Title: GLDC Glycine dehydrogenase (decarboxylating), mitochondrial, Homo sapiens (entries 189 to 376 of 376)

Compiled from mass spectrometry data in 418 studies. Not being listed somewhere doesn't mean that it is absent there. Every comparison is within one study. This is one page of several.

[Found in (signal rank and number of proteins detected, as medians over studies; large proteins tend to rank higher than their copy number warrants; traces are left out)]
T47D cells | rank 3500 of 6400 (2 studies, 2900 to 4100)
ovarian tumor | rank 4000 of 8100 (2 studies, 3400 to 4500)
A549 cells (Homo sapiens with Influenza B virus) | rank 3200 of 5300 (1 study)
MDA-MB-468 cells | rank 4600 of 11000 (1 study)
gastric cancer cell lines | rank 3900 of 7500 (1 study)
RPE-1 cells | rank 3100 of 4600 (1 study)
iPSC-derived myoblasts | rank 3500 of 5700 (1 study)
hTERT RPE-1 cells | rank 4000 of 7100 (1 study)
HCT116 cells | rank 4900 of 11000 (1 study)
CaOV3 cells | rank 3400 of 5000 (1 study)
medulloblastoma tumor | rank 4400 of 8300 (1 study)
RD cells | rank 4300 of 7700 (2 studies, 3400 to 5300)
cultured breast cell line | rank 4100 of 6900 (1 study)
BT-549 cells | rank 4200 of 7000 (1 study)
LS180 cells | rank 5300 of 11000 (1 study)
NCI-H1568 cells | rank 4400 of 7200 (1 study)
Ishikawa cells | rank 4300 of 6800 (1 study)
Flp-In 293 cells | rank 4800 of 7700 (1 study)
lymphoma cell lines | rank 5300 of 9100 (1 study)
white matter | rank 4600 of 6900 (1 study)
iPSC-derived astrocytes (Homo sapiens with JC polyomavirus) | rank 5000 of 7600 (1 study)
A431 cells | rank 5400 of 7900 (1 study)
NCI-H660 cells | rank 5900 of 9500 (1 study)
PC-3 cells | rank 5500 of 7900 (2 studies, 4800 to 6200)

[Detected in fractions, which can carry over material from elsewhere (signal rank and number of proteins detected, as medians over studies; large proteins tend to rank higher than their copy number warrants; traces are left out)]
C-33 A cells, cytoplasm | rank 31 of 2300 (1 study)
liver, low-speed pellet | rank 110 of 3600 (1 study)
liver, mitochondria | rank 45 of 480 (1 study)
HepG2 cells, mitochondria | rank 94 of 1700 (1 study)
retinal pigment epithelium, mitochondria-enriched fraction | rank 240 of 4100 (1 study)
SH-SY5Y cells, mitochondria | rank 200 of 3000 (1 study)
iPSC-derived cortical neurons, insoluble fraction | rank 350 of 3200 (1 study)
Caco-2 cells, membranes | rank 320 of 2600 (1 study)
L363 cells, cell surface | rank 340 of 3000 (1 study)
Huh7 cells, cytoplasm | rank 490 of 5700 (1 study)
liver, microsomes | rank 400 of 3800 (1 study)
AMO-1 cells, cell surface | rank 400 of 2600 (3 studies, 380 to 640)
liver, S9 fraction | rank 240 of 850 (1 study)
liver, RIPA-soluble fraction | rank 390 of 2200 (1 study)
liver, RIPA-insoluble fraction | rank 360 of 1600 (1 study)
HEK293 cells, mitochondria | rank 630 of 3400 (5 studies, 400 to 1700)
HEK293T cells, mitochondria | rank 680 of 2800 (2 studies, 560 to 800)
induced pluripotent stem cells, mitochondria-enriched membranes | rank 910 of 3300 (1 study)
LAPC-4 cells, extracellular vesicles | rank 1200 of 5600 (1 study)
HEK293 cells, nucleoplasm | rank 1000 of 4000 (1 study)
naive pluripotent stem cells, chromatin | rank 1300 of 5600 (1 study)
NCCIT cells, membranes | rank 1000 of 3400 (1 study)
Huh7 cells, nucleus | rank 1100 of 4200 (1 study)
angular gyrus, sarkosyl-insoluble fraction | rank 1900 of 7500 (1 study)

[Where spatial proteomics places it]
mitochondrion | Flp-In 293 cells, HEK293 cells, iNeurons, A549 cells

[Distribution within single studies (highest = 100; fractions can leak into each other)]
liver cancer cell lines 100, biliary tract cancer cell lines 74, ovary cancer cell lines 66, kidney cancer cell lines 28, down to thyroid cancer cells 6
SK-BR-3 cells 100, BT-549 cells 45, HCC1187 cells 27, LCC2 cells 18, down to HCC1954 cells 12
CAL-51 cells 100, T47D cells 58, HCC1143 cells 45, SUM149PT cells 28, down to MCF7 cells 17
BT-549 cells 100, HCC2157 cells 57, HCC1599 cells 51, HCC1937 cells 39, down to MDA-MB-231 cells 28
hepatocytes 100, Kupffer cells 2, hepatic stellate cells 1
induced pluripotent stem cells 100, embryoid bodies 65, foreskin fibroblasts 12
induced pluripotent stem cells 100, HT-29 cells 14, RKO cells 11
embryoid bodies 100, embryonic stem cells 94, foreskin fibroblasts 39
embryoid bodies 100, embryonic stem cells 86, foreskin fibroblasts 42
Caki-2 cells 100, ACHN cells 28
SD-1 cells 100, SIG-M5 cells 11, RS4;11 cells 9
Kasumi-9 cells 100, LC4-1 cells 77, P30-OHKUBO cells 48, 697 cells 39, down to MOLT-13 cells 2
KYSE-270 cells 100, COR-L24 cells 32
2102Ep cells 100, embryonic stem cells 81
Caco-2 cells membranes 100, SK-BR-3 cells membranes 10
induced pluripotent stem cells 100, iPSC-derived endothelial cells 4
HEK293T cells 100, HCT116 cells 12, RPE1 cells 7, U2OS cells 4
HuH-6 cells 100, HepG2 cells 83, Huh7 cells 77, Hep3B cells 50, down to SNU-182 cells 1
Huh-6 cells 100, HepG2 cells 83, Huh7 cells 77, Hep3B cells 50, down to SNU-182 cells 1
OVSAHO cells 100, IGROV1 cells 65, NIH:OVCAR-3 cells 38, CaOV3 cells 35, down to JHOC-5 cells 11
fractions of neural stem cells: cytosol 100, whole 94, nucleus 43

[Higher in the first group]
human A549 lung adenocarcinoma cells | dexamethasone (1 µM, 48 h) vs untreated | 1.9x (n=4)
primary B cells isolated from human peripheral blood and cultured | EBV infection (2 days) vs uninfected | 1.8x (n=3)
primary B cells isolated from human peripheral blood and cultured | EBV infection (4 days) vs uninfected | 3.7x (n=3)
primary B cells isolated from human peripheral blood and cultured | EBV infection (7 days) vs uninfected | 5.2x (n=3)
primary B cells isolated from human peripheral blood and cultured | EBV infection (14 days) vs uninfected | 11x (n=3)
primary B cells isolated from human peripheral blood and cultured | EBV infection (28 days) vs uninfected | 18x (n=3)
human neocortex-derived neuroepithelial stem cell cultures | 30 days of differentiation vs undifferentiated stem cells | 3.5x (n=3)
human neocortex-derived neuroepithelial stem cell cultures | 60 days of differentiation vs undifferentiated stem cells | 4.1x (n=3)
human neocortex-derived neuroepithelial stem cell cultures | 90 days of differentiation vs undifferentiated stem cells | 4.3x (n=3)
human HCC827 lung adenocarcinoma cells | gefitinib-resistant HCC827/GR vs parental HCC827 | quantified only in GR resistant (n=3)
human HDMB03 Group 3 medulloblastoma cells | SMARCA4 knockdown vs control | 5.6x (n=4)
human HEK293 Flp-In T-REx cells | ATP5MG-tFT vs ILE-Deg-tFT expression | 2.2x (n=4)
human HEK293T cells | NDUFA8 knockout vs wild type | 1.8x (n=3)
human HEK293T cells | NDUFB10 knockout vs wild type | 1.6x (n=3)
human HEK293T cells | TIMMDC1 knockout vs wild type | 2.1x (n=3)
human induced pluripotent stem cells undergoing hepatogenic differentiation | day 12 of HC3X differentiation vs day 0 undifferentiated | 4.5x (n=4)
induced hepatocytes differentiated from human iPSCs in culture vs human induced pluripotent stem cells | induced hepatocytes vs iPSCs, both control | 2.7x (n=5)
human induced pluripotent stem cells 201B7 vs human dermal fibroblasts HDF1388 in culture | iPSC 201B7 vs parental dermal fibroblasts | quantified only in iPSC (n=3)
human Ff-I01 iPSCs differentiated into hepatocyte-like cells in 2D culture | day 11 of differentiation vs day 0 iPSCs | 1.5x (n=3)
human Ff-I01 iPSCs differentiated into hepatocyte-like cells in 2D culture | day 13 of differentiation vs day 0 iPSCs | 4.3x (n=3)
human Ff-I01 iPSCs differentiated into hepatocyte-like cells in 2D culture | day 17 of differentiation vs day 0 iPSCs | 7x (n=2)
human Ff-I01 iPSCs differentiated into hepatocyte-like cells in 2D culture | day 21 of differentiation vs day 0 iPSCs | 3.4x (n=3)
human JMSU1 bladder cancer cells | erdafitinib-resistant vs parental | 2.1x (n=3)
fresh-frozen tumour tissue from patients with liver or bile duct cancers | hepatocellular carcinoma vs intrahepatic cholangiocarcinoma on normal liver | 5.4x (n=6)
early-stage non-small cell lung cancer tumours | large cell neuroendocrine carcinoma vs adenocarcinoma | 2.9x (n=10)
human NCI-H2030 lung cancer cells | CDS2 knockout vs control sgRNA | 3x (n=4)
human RD-ES Ewing sarcoma cells with doxycycline-inducible EWSR1-FLI1 shRNA | doxycycline-induced EWSR1-FLI1 knockdown vs untreated | 1.5x (n=3)
human ReNcell neural stem cells differentiated into neurons | day 18 vs day 0 of neuronal induction, 2D culture | 1.3x (n=2)
human ReNcell neural stem cells differentiated into neurons | day 8 vs day 0 of neuronal induction, 3D culture | 1.5x (n=2)
human ReNcell neural stem cells differentiated into neurons | day 18 vs day 0 of neuronal induction, 3D culture | 1.6x (n=2)
human RWPE-1 benign prostate epithelial cells | KSFM vs MEM culture medium in RWPE-1 cells | 1.6x (n=3)
human SH-SY5Y neuroblastoma cells | differentiated vs undifferentiated, wild type | 4.9x (n=3)
human SH-SY5Y neuroblastoma cells | differentiation for 10 days vs undifferentiated, wild type | 2.2x (n=3)
patient-derived SU-DIPGXIII diffuse midline glioma cells | FB23-2 (8 µM, 24 h) vs DMSO | 1.9x (n=3)
PMA-differentiated human THP-1 macrophages | MVA infection (12 h) vs mock-infected (12 h) | 1.5x (n=2)
PMA-differentiated human THP-1 macrophages | MVA infection with cytosine arabinoside (12 h) vs mock-infected (12 h) | 1.5x (n=2)
human UM-Chor1 chordoma cells expressing Cas9 | TBXT-inhibiting DARPin D4 vs control DARPin E3_5, both with IGFBP3 knockout | 6.5x (n=3)

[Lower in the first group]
human cerebral organoids derived from stem cells | day 25 vs day 0 of differentiation | 1.4x (n=4)
human cerebral organoids derived from stem cells | day 70 vs day 0 of differentiation | 1.5x (n=4)
human cerebral organoids derived from stem cells | day 120 vs day 0 of differentiation | 1.5x (n=4)
differentiated epithelial cells of human colon organoids grown in vitro vs stem cells of human colon organoids grown in vitro | differentiated cells vs stem cells | 2.6x (n=3)
goblet cells of human colon organoids grown in vitro vs stem cells of human colon organoids grown in vitro | goblet cells vs stem cells | 1.6x (n=3)
10-week cortical organoids differentiated from human induced pluripotent stem cells vs human induced pluripotent stem cells (UCLiOO017-A-1 line) | cortical organoids (IDMA medium) vs undifferentiated iPSCs | 2x (n=3)
cultured human cells | covalent PIN1 inhibitor CL41 vs DMSO | 1.4x (n=2)
cultured human cells | covalent PIN1 inhibitor CL71 vs DMSO | 1.4x (n=2)
human cultured cells | cysteine vs untreated | 1.5x (n=3)
embryoid bodies differentiated from human hi12 iPSCs vs human hi12 induced pluripotent stem cells | embryoid bodies vs iPSCs | 1.5x (n=3)
human HCT116 colorectal cancer cells | BRG1 knockout after 8 months vs early time point | 2.3x (n=2)
human HCT116 cells with auxin-inducible degron-tagged UPF1 | auxin-induced UPF1 depletion (15 h) vs DMSO | 1.5x (n=5)
human HCT116 cells with auxin-inducible degron-tagged UPF1 | auxin-induced UPF1 depletion (18 h) vs DMSO | 1.9x (n=5)
human HEK293 cells | COX6B1 knockout vs wild type | 1.6x (n=3)
human HEK293 cells | ATP5F1B knockout vs wild type | 1.8x (n=3)
human HEK293T cells | chronic heat stress 39 °C for 1 day vs 37 °C, wild type | 1.6x (n=3)
human HEK293T cells | chronic heat stress 39 °C for 4 days vs 37 °C, Hsp90α knockout | 1.6x (n=3)
differentiated human HepaRG hepatocyte-like cells | high-dose deoxynivalenol vs DMSO vehicle | 1.8x (n=4)
hepatic progenitor cells (day 9 of differentiation) derived from human embryonic stem cells | HNF4A DNA-binding domain deletion vs wild type, at day 9 | 80x (n=4)
immature hepatocytes (day 16 of differentiation) derived from human embryonic stem cells | HNF4A DNA-binding domain deletion vs wild type, at day 16 | 230x (n=4)
human hiPSC-derived Ngn2-induced neurons vs human hiPSCs | Ngn2-induced neurons (18 days) vs hiPSCs | 1.8x (n=2)
H9 human embryonic stem cells differentiating into induced neurons by NGN2 induction | day 1 vs day 0 of neuronal differentiation | 1.4x (n=2)
H9 human embryonic stem cells differentiating into induced neurons by NGN2 induction | day 2 vs day 0 of neuronal differentiation | 1.4x (n=2)
human iPSC-derived NGN2-induced glial-free excitatory neurons (igNeurons) differentiated from iPSCs | day 15 vs day 9 of differentiation | 2.1x (n=3)
human iPSC-derived NGN2-induced glial-free excitatory neurons (igNeurons) differentiated from iPSCs | day 40 neurons vs undifferentiated iPSCs | 5.5x (n=3)
human iPSC-derived cardiomyocytes | day 60 vs day 5 of maturation, wild type | 5.9x (n=3)
human iPSC-derived cardiomyocytes | day 60 vs day 5 of maturation, cTnC D65A mutant | 10x (n=3)
human iPSC-derived endothelial cells vs human induced pluripotent stem cells | iPSC-derived endothelial cells (day 21) vs undifferentiated iPSCs | 22x (n=3)
human induced pluripotent stem cells differentiated into keratinocytes in culture | day 17 of differentiation vs day 0 | 4.3x (n=5)
human KOLF2.1J iPSCs differentiated into neurons in culture | day 10 of neuronal differentiation vs undifferentiated iPSCs | 1.8x (n=5)
human KOLF2.1J iPSCs differentiated into neurons in culture | day 14 of neuronal differentiation vs undifferentiated iPSCs | 2.3x (n=5)
human KOLF2.1J iPSCs differentiated into neurons in culture | day 21 of neuronal differentiation vs undifferentiated iPSCs | 3.2x (n=5)
human KOLF2.1J iPSCs differentiated into neurons in culture | day 28 of neuronal differentiation vs undifferentiated iPSCs | 4x (n=5)
human Ff-I01 iPSCs differentiated into hepatocyte-like cells in 2D culture | day 4 of differentiation vs day 0 iPSCs | 2x (n=2)
human Ff-I01 iPSCs differentiated into hepatocyte-like cells in 2D culture | day 7 of differentiation vs day 0 iPSCs | 3.5x (n=3)
human Ff-I01 iPSCs differentiated into hepatocyte-like cells in 2D culture | day 9 of differentiation vs day 0 iPSCs | 3x (n=3)
human jejunal enteroids derived from adult stem cells | basal-out suspension culture vs Matrigel culture, both in differentiation medium for 6 days | 8.5x (n=4)
human jejunal enteroids derived from adult stem cells | apical-out suspension culture vs Matrigel culture, both in differentiation medium for 6 days | 2.6x (n=4)
adjacent non-tumour kidney tissue from patients with chromophobe renal cell carcinoma | chromophobe renal cell carcinoma tumour vs adjacent healthy kidney tissue | quantified only in healthy kidney (n=10)
kidney organoids differentiated from human induced pluripotent stem cells | day 34 vs day 22 of differentiation | 5.7x (n=3)
liver tissue from patients with hepatocellular carcinoma | hepatocellular carcinoma tumor vs adjacent non-tumor tissue | 9.7x (n=124)
liver tissue of hepatocellular carcinoma patients | hepatocellular carcinoma tumor vs matched adjacent non-tumor tissue | 4.4x (n=8)
formalin-fixed paraffin-embedded liver tissue from patients with hepatocellular carcinoma | lymphocyte-rich hepatocellular carcinoma vs adjacent normal tissue | 2.2x (n=13)
immune cell-depleted cell pellets (tumor, hepatocyte and stromal cells) from liver tissue of patients with hepatocellular carcinoma | hepatocellular carcinoma tumor vs adjacent non-tumorous liver | 5.1x (n=29)
RIPA-soluble protein fraction of human liver tissue | severe alcohol-related hepatitis vs healthy liver | 6.5x (n=11)
RIPA-soluble protein fraction of human liver tissue | alcohol-related cirrhosis vs healthy liver | 3.2x (n=11)
RIPA-insoluble protein fraction of human liver tissue | severe alcohol-related hepatitis vs healthy liver | 11x (n=11)
RIPA-insoluble protein fraction of human liver tissue | severe alcohol-related hepatitis vs alcohol-related cirrhosis | 2.3x (n=11)
liver biopsies from adults | hepatocellular carcinoma vs healthy liver | 62x (n=3)
human LNCaP cells grown in charcoal-stripped serum medium | 10 nM R1881 vs ethanol vehicle | 1.8x (n=3)
pancreatic cells differentiated in vitro from human embryonic stem cell line HUES8 | day 59 duct-like organoids vs day 13 pancreatic progenitors | 2.6x (n=3)
human PC3 prostate cancer cells vs human RWPE-1 benign prostate epithelial cells | PC3 prostate cancer cells vs benign RWPE-1 cells, both in MEM | 2x (n=3)
human RD embryonal rhabdomyosarcoma cells | STAU1 knockdown vs control | quantified only in Control (n=3)
human SH-SY5Y neuroblastoma cells | retinoic acid (7 days) vs vehicle | quantified only in vehicle 7 d (n=3)
human SKOV3-IP1 ovarian cancer cells | 500 nM decitabine vs untreated | 2.3x (n=3)
human naive pluripotent stem cells differentiated in 2D culture toward trophectoderm | 2% DMSO vs N2B27 medium without DMSO | 2.8x
human U251 glioblastoma cells under continuous temozolomide treatment | temozolomide for 21 days vs untreated | 1.5x (n=5)

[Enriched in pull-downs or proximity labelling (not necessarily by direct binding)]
biotinylated DNA pull-downs from nuclear extracts of human glioblastoma stem cells | IQGAP3 promoter region 2 DNA pull-down vs control pull-down | quantified only in promoter region 2 (n=2)
streptavidin pull-downs of biotin-labelled proteins from human HEK293 cells expressing mitochondrial matrix-targeted APEX2 | MTS-APEX2 labelling pull-down vs negative control | 84x (n=3)
anti-FLAG pull-downs from human HEK293T cells | NDUFAB1-FLAG pull-down vs wild-type control pull-down | 20x (n=3)
anti-FLAG pull-downs from human RCC4 cells | Flag-VHL pull-down vs control pull-down | quantified only in Flag-VHL (n=3)

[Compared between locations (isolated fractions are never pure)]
Homo sapiens | embryonal carcinoma cells vs foreskin fibroblasts | quantified only in EC cells (n=3)
Homo sapiens | embryonic stem cells vs foreskin fibroblasts | quantified only in hESCs (n=3)
Homo sapiens | fibroblasts vs embryonic stem cells | 9x lower (n=3)
Homo sapiens | fibroblasts vs iPSCs | 8.4x lower (n=3)
Homo sapiens | foreskin fibroblasts vs H9 embryonic stem cells | 2.4x lower (n=3)
Homo sapiens | foreskin fibroblasts vs HS980 embryonic stem cells | 2.1x lower (n=3)
Homo sapiens | hepatic stellate cells vs hepatocytes | 470x lower (n=3)
Homo sapiens | HepG2 cells vs PH5CH hepatocytes | 91x higher (n=3)
Homo sapiens | HT-29 cells vs iPSCs | 7.1x lower (n=3)
Homo sapiens | hiPS cells vs HEK293 cells, both carrying inducible KRAB-dCas9 | 9.4x higher (n=3)
Homo sapiens iPSC-derived cortical neurons | neurites vs somata, wild-type ZNF804A | 1.8x lower (n=5)
Homo sapiens | KURAMOCHI vs OVSAHO cells | 4x lower (n=6)
Homo sapiens | KURAMOCHI vs NIHOVCAR3 cells | 1.5x lower (n=6)
sorted cells of the IDH1-mutant astrocytoma-derived line LGG275 after growth factor withdrawal | CD44-negative GLAST-negative oligodendrocyte-like cells vs CD44-positive GLAST-positive astrocyte-like cells | 1.6x lower (n=3)
human neural stem cells | nucleus vs whole cell input | 2.2x lower (n=4)
human neural stem cells | nucleus vs cytosol | 2.3x lower (n=4)
Homo sapiens | hSYN1::dTomato+ neurons vs SOX2::EGFP+ progenitors at day 40 | 1.5x lower (n=3)
Homo sapiens | hSYN1::dTomato+ neurons vs SOX2::EGFP+ progenitors at day 120 | 1.5x lower (n=3)
Homo sapiens | ductal organoids vs exocrine tissue | quantified only in Ductal organoids (n=2)
Homo sapiens | RKO cells vs iPSCs | 8.3x lower (n=3)